Streptomyces coelicolor ABC transporter ATP-binding protein (SCO1806)

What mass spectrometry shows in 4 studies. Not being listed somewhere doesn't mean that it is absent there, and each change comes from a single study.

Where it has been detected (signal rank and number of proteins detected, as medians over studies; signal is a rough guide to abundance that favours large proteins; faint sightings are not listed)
* cultured cells [no. 660 of 1900 (4 studies, 260 to 860)]

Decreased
* Streptomyces coelicolor colonies grown on SFM agar; strain 2H1I vs wild type: 1.8x (n=3)
* Streptomyces coelicolor colonies grown on SFM agar; strain 9H1A vs wild type: 1.9x (n=3)